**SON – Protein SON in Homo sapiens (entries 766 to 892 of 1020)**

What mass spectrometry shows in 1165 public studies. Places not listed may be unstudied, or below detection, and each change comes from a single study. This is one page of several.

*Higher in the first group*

* extracellular vesicles isolated from the interstitium of human colon tissue | colon tumour vs non-tumour mucosa | 4.9x (n=10)
* colon tissue from colorectal cancer patients | colorectal cancer tumor vs adjacent normal tissue | 2x (n=45)
* human cultured cells | cysteine vs untreated | 1.6x (n=3)
* human HCT116 cells | indisulam (24 h) vs DMSO | 1.5x (n=6)
* urea-soluble insoluble fraction of human HEK293 cells transfected with huntingtin exon 1 constructs | Httex1 72Q vs Httex1 16Q | 2x (n=3)
* human HEK293T cells | chronic heat stress 39 °C for 1 day vs 37 °C, wild type | 1.8x (n=3)
* human HEK293T cells | chronic heat stress 39 °C for 4 days vs 37 °C, wild type | 1.5x (n=3)
* human HEK293T cells | cPDS vs untreated | 1.5x (n=5)
* human HT-29 colorectal adenocarcinoma cells | 50 µM mitragynine (24 h) vs DMSO vehicle | 1.9x (n=5)
* polysomes isolated from human Huh7 cells | poliovirus (3 h) vs mock | 6.8x (n=3)
* polysomes isolated from human Huh7 cells | poliovirus (4 h) vs mock | 4.3x (n=3)
* proliferative early-passage human IMR90 lung fibroblasts | DMAG-17 (3 days) vs untreated | 1.5x (n=3)
* human hiPSC-derived Ngn2-induced neurons vs human hiPSCs | Ngn2-induced neurons (18 days) vs hiPSCs | 1.8x (n=2)
* small extracellular vesicles from the supernatant of human iPSC-derived astrocytes | JC polyomavirus infection (day 21) vs mock infection | 5.6x (n=4)
* human NGN3-inducible iPSC-derived neurons (NGN3m line) differentiated in culture | day 5 vs day 0 of doxycycline-induced NGN3 differentiation | 1.6x (n=3)
* human Ff-I01 iPSCs differentiated into hepatocyte-like cells in 2D culture | day 7 of differentiation vs day 0 iPSCs | 1.4x (n=3)
* liver tissue from patients with hepatocellular carcinoma | hepatocellular carcinoma tumor vs adjacent non-tumor tissue | 2.5x (n=124)
* human MDA-MB-435 cells | CPYPP (10 µM, 24 h) vs untreated | 2.1x (n=2)
* primary human myotubes differentiated in culture from skeletal muscle myoblasts in serum-free medium | day 10 vs day 1 of differentiation, without IGF1 | 1.7x (n=4)
* formalin-fixed paraffin-embedded pancreas tissue from people | acinar cell carcinoma vs normal | 2.1x (n=9)
* formalin-fixed paraffin-embedded pancreas tissue from people | pancreatoblastoma vs normal | 2.3x (n=9)
* in vitro differentiated human SGBS adipocytes | rosiglitazone vs DMSO (4 days) | 1.5x (n=4)
* in vitro differentiated human SGBS adipocytes | rosiglitazone vs DMSO (8 days) | 1.5x (n=3)
* in vitro differentiated human SGBS adipocytes | 10 µM TBBPS vs DMSO (8 days) | 1.5x (n=4)
* human SW620 colorectal cancer cells | oxaliplatin vs untreated, both with OGT knockdown | 2.2x (n=3)
* human SW620 colorectal adenocarcinoma cells | Pladienolide B (1.5 nM, 48 h) vs untreated | 1.4x (n=3)
* in vitro stimulated primary human T cells | chronic vs acute stimulation at day 8 | 1.9x (n=3)

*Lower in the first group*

* brain organoids derived from human induced pluripotent stem cells | prototypic OROV BeAn infection vs mock | 1.9x (n=3)
* brain organoids derived from human induced pluripotent stem cells | novel reassortant OROV infection vs mock | 1.9x (n=3)
* human Calu-3 cells | SARS-CoV-2 infection (24 h) vs mock | 1.4x (n=3)
* human cerebral organoids derived from stem cells | day 120 vs day 0 of differentiation | 1.3x (n=4)
* 10-week cortical organoids differentiated from human induced pluripotent stem cells vs human induced pluripotent stem cells (UCLiOO017-A-1 line) | cortical organoids (IDMA medium) vs undifferentiated iPSCs | 2.2x (n=3)
* 10-week cortical organoids differentiated from human induced pluripotent stem cells vs human induced pluripotent stem cells (UCLiOO017-A-1 line) | cortical organoids (BrainPhys medium) vs undifferentiated iPSCs | 7x (n=3)
* human neocortex-derived neuroepithelial stem cell cultures | 120 days of differentiation vs undifferentiated stem cells | 1.6x (n=2)
* human HEK293 cells | MRPS31 knockout vs wild type | 1.9x (n=4)
* human HEK293T cells | cysteine-free medium vs complete medium (24 h) | 1.7x (n=4)
* human embryonic stem cell-derived skeletal muscle myotubes (GENEA016 line) differentiated in culture | testosterone, follistatin and myokine cocktail combined vs untreated | 1.5x (n=3)
* human embryonic stem cell-derived skeletal muscle myotubes (GENEA016 line) differentiated in culture | follistatin vs untreated | 1.5x (n=3)
* human hTERT RPE-1 retinal pigment epithelial cells | ionizing radiation-induced senescence vs proliferating cells | 1.8x (n=4)
* human Huh7.5 hepatoma cells transduced with lentivirus | Zika virus infection vs mock, in empty-vector control cells | 2.5x (n=4)
* H9 human embryonic stem cells differentiating into induced neurons by NGN2 induction | day 1 vs day 0 of neuronal differentiation | 1.8x (n=2)
* H9 human embryonic stem cells differentiating into induced neurons by NGN2 induction | day 2 vs day 0 of neuronal differentiation | 1.7x (n=2)
* H9 human embryonic stem cells differentiating into induced neurons by NGN2 induction | day 4 vs day 0 of neuronal differentiation | 1.5x (n=2)
* H9 human embryonic stem cells differentiating into induced neurons by NGN2 induction | day 6 vs day 0 of neuronal differentiation | 1.4x (n=2); this study has 2 more such comparisons
* human iPSC-derived NGN2-induced glial-free excitatory neurons (igNeurons) differentiated from iPSCs | 9 days of differentiation vs undifferentiated iPSCs | 1.7x (n=3)
* human iPSC-derived cardiomyocytes | day 60 vs day 5 of maturation, wild type | 3.5x (n=3)
* human iPSC-derived cardiomyocytes | day 60 vs day 5 of maturation, cTnC D65A mutant | 12x (n=3)
* human iPSC-derived endothelial cells vs human induced pluripotent stem cells | iPSC-derived endothelial cells (day 21) vs undifferentiated iPSCs | 2.9x (n=3)
* human KOLF2.1J iPSCs differentiated into neurons in culture | day 14 of neuronal differentiation vs undifferentiated iPSCs | 1.7x (n=5)
* human KOLF2.1J iPSCs differentiated into neurons in culture | day 21 of neuronal differentiation vs undifferentiated iPSCs | 1.9x (n=5)
* human KOLF2.1J iPSCs differentiated into neurons in culture | day 28 of neuronal differentiation vs undifferentiated iPSCs | 1.9x (n=5)
* human Ff-I01 iPSCs differentiated into hepatocyte-like cells in 2D culture | day 21 of differentiation vs day 0 iPSCs | 1.4x (n=3)
* NP-40-soluble proteins of human K562 cells | heat shock (0 h recovery) vs mock shock | 1.6x (n=3)
* NP-40-soluble proteins of human K562 cells | heat shock (1 h recovery) vs mock shock | 1.7x (n=3)
* NP-40-soluble proteins of human K562 cells | heat shock (2 h recovery) vs mock shock | 1.7x (n=3)
* NP-40-soluble proteins of human K562 cells | heat shock (3 h recovery) vs mock shock | 1.5x (n=3)
* lysosomes isolated by Lyso-IP from human K562 CRISPRi cells (total lysosomal extract) | ATP6V1E1 knockdown vs non-targeting control | 1.6x (n=3)
* fresh-frozen tumour tissue from patients with liver or bile duct cancers | hepatocellular carcinoma vs intrahepatic cholangiocarcinoma on normal liver | 2.4x (n=6)
* airway cells laser-microdissected from human lung tissue sections | fibrotic uninvolved airways vs non-fibrotic control airways | 1.6x (n=6)
* airway cells laser-microdissected from human lung tissue sections | fibrotic honeycomb airways vs non-fibrotic control airways | 1.6x (n=6)
* human MDA-MB-231 breast cancer cells | palbociclib (7 days) vs DMSO, in serum-containing medium | 1.9x (n=2)
* human MDA-MB-231 breast cancer cells | palbociclib (7 days) vs DMSO, serum-free medium for the last 24 h | 1.7x (n=3)
* serum-free culture medium of human MDA-MB-231 breast cancer cells | palbociclib (7 days) vs DMSO | 1.3x (n=3)
* primary human myotubes differentiated in culture from skeletal muscle myoblasts in serum-free medium | IGF1 supplementation vs none, day 7 of differentiation | 1.7x (n=4)
* primary human myotubes differentiated in culture from skeletal muscle myoblasts in serum-free medium | IGF1 supplementation vs none, day 9 of differentiation | 1.8x (n=4)
* primary human myotubes differentiated in culture from skeletal muscle myoblasts in serum-free medium | IGF1 supplementation vs none, day 10 of differentiation | 1.5x (n=4)
* human OV231 ovarian cancer cells | wheldone (1 µM, 24 h) vs DMSO | 1.5x (n=3)
* human ReNcell neural stem cells differentiated into neurons | day 18 vs day 0 of neuronal induction, 2D culture | 1.6x (n=2)
* human ReNcell neural stem cells differentiated into neurons | day 18 vs day 0 of neuronal induction, 3D culture | 1.4x (n=2)
* human U251 glioblastoma cells under continuous temozolomide treatment | temozolomide for 6 days vs untreated | 1.6x (n=5)
* culture supernatant of human U937 cells | IDN-6556 added to TNF plus Smac mimetic (7 h) | 2.9x (n=4)
* human U937 promonocytic cells | DON vs untreated | 1.3x (n=3)
* human U937 promonocytic cells | DON plus prostratin vs untreated | 1.3x (n=3)
* human WERI-RB1 retinoblastoma cells | etoposide-resistant WERI-ETOR vs parental WERI-RB1 | 1.6x (n=5)
* human WI-38 fibroblast cells | aging vs control | 1.9x

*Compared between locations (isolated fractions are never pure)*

* Homo sapiens | embryonal carcinoma cells vs foreskin fibroblasts | quantified only in EC cells (n=3)
* Homo sapiens | primary adipocytes vs stromal vascular fraction | 1.7x lower (n=7)
* Homo sapiens cultured cells | nucleus vs cytoplasm in mock-infected cells | 170x higher (n=4)
* Homo sapiens | embryonic stem cells vs foreskin fibroblasts | quantified only in hESCs (n=3)
* Homo sapiens | foreskin fibroblasts vs HS980 embryonic stem cells | 1.3x lower (n=3)
* Homo sapiens foreskin fibroblasts | nuclear vs cytoplasmic fraction, mock-infected | 38x higher (n=3)
* Homo sapiens HEK293F cells | nuclear fraction vs cytoplasmic fraction | 110x higher (n=4)
* human HEK293T cells expressing cleavable epitope-tagged REEP5 | microsomes vs cell lysate | 2.7x higher (n=3)
* Homo sapiens | HUVECs vs iPSCs | 3.2x lower (n=3)
* Homo sapiens iPSC-derived cortical neurons | neurites vs somata, wild-type ZNF804A | 2.8x lower (n=5)
* extracellular vesicles from conditioned medium of human Jurkat cells | 30,000 g pellet vs 10,000 g pellet | 3.3x lower (n=3)
* extracellular vesicles from conditioned medium of human Jurkat cells | 100,000 g pellet vs 10,000 g pellet | 2x lower (n=3)
* Homo sapiens | liver sinusoidal endothelial cells vs hepatocytes | 2.2x higher (n=3)
* human neural stem cells | nucleus vs whole cell input | 2.8x higher (n=4)
* human neural stem cells | nucleus vs cytosol | 4.1x higher (n=4)
* Homo sapiens | SCC-25 cells vs HSC-6 cells | 2.6x lower (n=3)

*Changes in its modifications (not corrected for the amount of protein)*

* K106 acetylation (P18583): human HAP1 cells | MS-275 (3 µM, 24 h) vs untreated | 1.6x lower (n=3)
* K139 acetylation (P18583): human HAP1 cells | MS-275 (3 µM, 24 h) vs untreated | 1.5x lower (n=3)
* K139 acetylation (P18583): human HAP1 cells | HDAC3 knockout with catalytically inactive HDAC3 vs wild type | 1.6x higher (n=3)
* K16 acetylation (P18583): human HAP1 cells | MS-275 (3 µM, 24 h) vs untreated | 1.4x lower (n=3)
* K1706 acetylation (P18583): human HAP1 cells | MS-275 (3 µM, 24 h) vs untreated | 1.6x lower (n=3)
* K2055 acetylation (P18583): human HAP1 cells | MS-275 (3 µM, 24 h) vs untreated | 1.6x lower (n=3)
* K2108 acetylation (P18583): human HAP1 cells | MS-275 (3 µM, 24 h) vs untreated | 1.4x lower (n=3)
* K288 acetylation (P18583): human HAP1 cells | MS-275 (3 µM, 24 h) vs untreated | 1.6x lower (n=3)
* K288 acetylation (P18583): human HAP1 cells | HDAC3 knockout with catalytically inactive HDAC3 vs wild type | 1.6x higher (n=3)
* S1026 phosphorylation (P18583): human BL-2 Burkitt lymphoma cells | 30 min anti-IgM stimulation vs unstimulated, both with DMSO solvent | 1.4x lower (n=2)
* S1026 phosphorylation (P18583): human cardiac myocytes (HCM) in culture | 10% serum (10 min) vs untreated | 2.4x higher (n=4)
* S1026 phosphorylation (P18583): human DLD-1 cells | 10% serum (10 min) vs untreated | 1.6x higher (n=4)
* S1026 phosphorylation (P18583): human ML-1 cells | 10% serum (10 min) vs untreated | 1.9x higher (n=4)
* S1026 phosphorylation (P18583): human skin-derived mast cells cultured from skin | SCF (8 min) vs untreated | quantified only in SCF 8 min (n=3)
* S1026 phosphorylation (P18583): human SW-480 colorectal adenocarcinoma cells | LB-100 (4 µM, 12 h) vs untreated | 2.4x higher (n=4)
* S1026 phosphorylation (P18583): human U2OS osteosarcoma cells | ionizing irradiation vs untreated, RNA-Bee lysis | 1.8x lower (n=3)
* S1051 phosphorylation (P18583): human cardiac myocytes (HCM) in culture | 10% serum (10 min) vs untreated | 2.4x higher (n=4)
* S1051 phosphorylation (P18583): human DLD-1 cells | 10% serum (10 min) vs untreated | 1.6x higher (n=4)
* S1051 phosphorylation (P18583): human ML-1 cells | 10% serum (10 min) vs untreated | 1.9x higher (n=4)
* S1076 phosphorylation (P18583): human cardiac myocytes (HCM) in culture | 10% serum (10 min) vs untreated | 1.9x higher (n=4)
* S1076 phosphorylation (P18583): human ML-1 cells | 10% serum (10 min) vs untreated | 1.7x higher (n=4)
* S1076 phosphorylation (P18583): human MM.1S multiple myeloma cells | z-VAD-FMK added to carfilzomib vs carfilzomib alone | 2.4x lower (n=3)
* S1076 phosphorylation (P18583): human retinal pigment epithelial cells | USP7 inhibitor (2 h) vs untreated | 1.5x higher (n=3)
* S1076 phosphorylation (P18583): human retinal pigment epithelial cells | USP7 inhibitor (4 h) vs untreated | 1.8x higher (n=2)
* S1076 phosphorylation (P18583): human retinal pigment epithelial cells | okadaic acid vs untreated | 1.6x higher (n=3)
* S1076 phosphorylation (P18583): human SW-480 colorectal adenocarcinoma cells | LB-100 (4 µM, 12 h) vs untreated | 2.2x higher (n=4)
* S136 phosphorylation (P18583): human pancreatic ductal adenocarcinoma cells | copanlisib plus subasumstat (24 h) vs vehicle control (24 h) | 1.6x lower (n=3)
* S142 phosphorylation (P18583): human OVCAR5 ovarian cancer cells | cisplatin for 24 h vs untreated, V5 control cells | 1.9x lower (n=4)
* S142 phosphorylation (P18583): human OVCAR5 ovarian cancer cells | cisplatin for 24 h vs untreated, V5-CT45 cells | 2.3x lower (n=4)
* S1490 phosphorylation (P18583): human PANC-1 pancreatic carcinoma cells | vvDD-IL2 vaccinia virus infection vs mock | 2.1x higher (n=4)
* S152 phosphorylation (P18583): human Jurkat T cells | activation for 6 h vs unstimulated | 1.6x lower (n=3)
* S152 phosphorylation (P18583): human OVCAR5 ovarian cancer cells | cisplatin for 24 h vs untreated, V5 control cells | 1.7x lower (n=4)
* S152 phosphorylation (P18583): human PANC-1 pancreatic carcinoma cells | vvDD-IL2 vaccinia virus infection vs mock | 1.3x higher (n=4)
* S152 phosphorylation (P18583): human retinal pigment epithelial cells | USP7 inhibitor (4 h) vs untreated | 1.6x higher (n=2)
* S152 phosphorylation (P18583): human SW837 colorectal cancer cells | MRTX1257 (72 h) vs DMSO | 1.5x lower (n=4)
* S154 phosphorylation (P18583): human OVCAR5 ovarian cancer cells | cisplatin for 24 h vs untreated, V5-CT45 cells | 3.5x lower (n=4)